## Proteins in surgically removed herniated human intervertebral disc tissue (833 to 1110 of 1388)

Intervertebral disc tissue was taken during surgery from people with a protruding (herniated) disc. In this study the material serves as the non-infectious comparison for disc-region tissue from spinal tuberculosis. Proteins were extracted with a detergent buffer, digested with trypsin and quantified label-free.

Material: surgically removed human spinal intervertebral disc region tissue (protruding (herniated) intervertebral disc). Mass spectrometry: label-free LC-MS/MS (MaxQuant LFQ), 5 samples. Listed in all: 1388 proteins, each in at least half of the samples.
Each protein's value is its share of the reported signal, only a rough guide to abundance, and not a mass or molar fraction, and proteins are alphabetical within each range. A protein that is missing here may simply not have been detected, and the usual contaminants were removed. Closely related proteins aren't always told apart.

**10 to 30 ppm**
ABCB6 [Q9NP58]; ABCE1 [P61221]; ABHD16A [O95870]; ACADM [P11310]; ACOT7 [O00154]; ACSL1 [P33121]; ACTN2 [P35609]; ADA [P00813]; ADSS2 [P30520]; AGL [P35573]; AIFM1 [O95831]; ALOX5 [P09917]; ANXA7 [P20073]; AP2B1 [P63010]; AP2M1 [Q96CW1]; APMAP [Q9HDC9]; ARF4 [P18085]; ARHGEF2 [Q92974].
ATP5F1EP2/ATP5F1E [Q5VTU8]; ATP6V1E1 [P36543]; B4DUI8 (cDNA FLJ52761, highly similar to Actin, aortic smooth muscle); BOLA2 [Q9H3K6]; BUB3 [O43684]; CARS1 [P49589]; CFHR3 [Q02985]; CFL2 [Q9Y281]; CFP [P27918]; CHCHD3 [Q9NX63]; CHI3L1 [P36222]; CKAP4 [Q07065]; CMBL [Q96DG6]; COPG1 [Q9Y678]; CORO1B [Q9BR76]; COX7A2 [P14406]; CPNE1 [Q99829]; CPOX [P36551].
CPVL [Q9H3G5]; CRLF3 [Q8IUI8]; CTPS1 [P17812]; CTSC [P53634]; CTSD [P07339]; CTSZ [Q9UBR2]; CYBB [P04839]; CYC1 [P08574]; DDOST [P39656]; DDX1 [Q92499]; DDX17 [Q92841]; DDX3X [A0A2R8YDT5]; DGLUCY [Q7Z3D6]; DIAPH1 [O60610]; DKFZp686N02209 [Q7Z351]; DLST [P36957]; DNAJA1 [P31689]; DNAJB11 [Q9UBS4].
DNAJC13 [O75165]; DNM1L [O00429]; DUSP23 [Q9BVJ7]; ECHS1 [P30084]; EEF1B2 [P24534]; EFTUD2 [Q15029]; EIF3F [O00303]; EIF3L [Q9Y262]; EML2 [O95834]; ETF1 [P62495]; EZR [P15311]; FAM120A [Q9NZB2]; FAU [P62861]; FBP1 [P09467]; FKBP9 [O95302]; GAA [P10253]; GBP5 [Q96PP8]; GLIPR2 [Q9H4G4].
GLOD4 [Q9HC38]; GLRX [P35754]; GMPS [P49915]; GNL1 [P36915]; GSTK1 [Q9Y2Q3]; GYG1 [P46976]; HABP2 [Q14520]; HARS1 [P12081]; HDLBP [Q00341]; HEL-176 [V9HVZ7]; HEL-S-61 [V9HW29]; HMGB1 [P09429]; HMGB2 [P26583]; HNRNPM [P52272]; HNRNPU [Q00839]; HNRNPUL2 [Q1KMD3]; HP1BP3 [Q5SSJ5]; HSD17B10 [Q99714].
HSD17B12 [Q53GQ0]; HSDL2 [Q6YN16]; HYOU1 [Q9Y4L1]; IAH1 [Q2TAA2]; IDH3B [O43837]; IGFBP7 [Q16270]; IgH [A0A2U8J967]; IL17B [Q9UHF5]; ILF2 [Q12905]; ILVBL [A1L0T0]; IPO9 [Q96P70]; ITGAM [P11215]; KYNU [Q16719]; LAP3 [P28838]; LARS1 [Q9P2J5]; LCP1 [P13796]; LIMS1 [P48059]; LOXL2 [Q9Y4K0].
LRG1 [P02750]; LRP1 [Q07954]; MAGT1 [Q9H0U3]; MAPK1 [P28482]; MATN3 [O15232]; MBL2 [P11226]; ME2 [P23368]; MGAT1 [P26572]; MOGS [Q13724]; MXRA5 [Q9NR99]; MYL12A/MYL12B/MYL9 [P19105]; NCF1/NCF1B/NCF1C [P14598]; NCLN [Q969V3]; NDRG1 [Q92597]; NDUFA13 [Q9P0J0]; NDUFB5 [O43674]; NDUFB9 [Q9Y6M9]; NDUFS1 [P28331].
NDUFS2 [O75306]; NDUFS3 [O75489]; NDUFV1 [P49821]; NIBAN2 [Q96TA1]; NT5C3A [Q9H0P0]; OLFML3 [Q9NRN5]; PABPN1/BCL2L2 [Q86U42]; PAICS [P22234]; PAK2/PAK3 [Q13177]; PAPSS1 [O43252]; PCBP2 [Q15366]; PDCD6 [O75340]; PDIA3 [P30101]; PDIA4 [P13667]; PLEC [Q15149]; PLEK [P08567]; PLOD2 [O00469]; PLTP [P55058].
PPM1F [P49593]; PRDX4 [Q13162]; PRKAA1 [Q13131]; PRKCSH [P14314]; PSAT1 [Q9Y617]; PSMB3 [P49720]; PSMD4 [P55036]; PSMD9 [O00233]; PSME1 [Q06323]; PTGES2 [Q9H7Z7]; QPCT [Q16769]; RAB14 [P61106]; RAB2A [P61019]; RAB5C [P51148]; RAB8A [P61006]; RALY [Q9UKM9]; RANBP1 [P43487]; RANGAP1 [P46060].
RBP4 [P02753]; RPL13A [P40429]; RPL24 [P83731]; RPL36 [Q9Y3U8]; RPN2 [P04844]; RPS12 [P25398]; RPS14 [P62263]; RPS6 [P62753]; RRBP1 [Q9P2E9]; RSU1 [Q15404]; S100P [P25815]; SARS1 [P49591]; SCYL1 [Q96KG9]; SEC23A [Q15436]; SEMA3C [Q99985]; SF3B1 [O75533]; SFXN3 [Q9BWM7]; SLC25A5 [P05141].
SLC2A3/SLC2A14 [P11169]; SLK [Q9H2G2]; SNRNP70 [P08621]; SNRPD2 [P62316]; SNRPG/SNRPGP15 [P62308]; SNX2 [O60749]; SRRT [Q9BXP5]; STAT1 [P42224]; STT3A [P46977]; STT3B [Q8TCJ2]; TAP2 [X5CMH5]; TARS1 [P26639]; TBCEL [Q5QJ74]; TECR [Q9NZ01]; THBS2 [P35442]; TMOD1 [P28289]; TMT1A [Q9H8H3]; TNNT1 [P13805].
TNPO1/TNPO2 [Q92973]; TPSAB1 [Q96RZ6]; TRAP1 [Q12931]; TUBB2A/TUBB2B [Q13885]; TUBG2/TUBG1 [Q9NRH3]; TWF1 [Q12792]; TYMP [P19971]; UAP1/UAP1L1 [Q16222]; USP15 [Q9Y4E8]; VDAC3 [Q9Y277]; VPS29 [Q9UBQ0]; VPS35 [Q96QK1]; VPS4A [Q9UN37]; WDFY1 [Q8IWB7]; WDR77 [Q9BQA1]; XIRP2 [A4UGR9]; YWHAQ [P27348].

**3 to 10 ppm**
A0A109PSY4 (MS-A1 light chain variable region); A1E282 (Beta-actin); ABI1 [Q8IZP0]; ALDH18A1 [P54886]; ALDH1L2 [Q3SY69]; ARCN1 [P48444]; CHMP1B [Q7LBR1]; CNN2 [Q99439]; COMT [P21964]; CSTB [P04080]; DPP9 [Q86TI2]; EIF2S2 [P20042]; EIF3C [Q99613]; EIF3I [Q13347]; ERAP1 [Q9NZ08]; ERLIN2/ERLIN1 [O94905]; GNA13 [Q14344]; GRK2/GRK3 [P25098]; HIBCH [Q6NVY1]; HNRNPD [Q14103]; IARS2 [Q9NSE4]; KARS1 [Q15046]; KCTD12 [Q96CX2]; LYN [P07948]; MARCKS [P29966]; MICAL1 [Q8TDZ2]; MYO1D [O94832].
MYO1F [O00160]; NACA [Q13765]; NARS1 [O43776]; NDUFA4 [O00483]; NSFL1C [Q9UNZ2]; OLFM4 [Q6UX06]; PC [P11498]; PMPCA [Q10713]; POR [P16435]; PPP1CC [P36873]; PPP2R2A/PPP2R2C [P63151]; PPT1 [P50897]; PRKAR2B [P31323]; PRKCD [Q05655]; PSMD13 [Q9UNM6]; PSME2 [Q9UL46]; RIC8A/RIC8B [Q9NPQ8]; RO60 [P10155]; RPS23 [P62266]; RTCA [O00442]; RTCB [Q9Y3I0]; SEC22B [O75396]; SEC31A [O94979]; SEC61A1 [P61619]; SEPTIN11 [Q9NVA2]; SERPINB9 [P50453]; SLC25A24 [Q6NUK1].
SNRPF [P62306]; STAT3 [P40763]; SUB1 [P53999]; TM9SF3 [Q9HD45]; TMED10 [P49755]; TMED9 [Q9BVK6]; TMEM33 [P57088]; TNNT3 [P45378]; UPF1 [Q92900].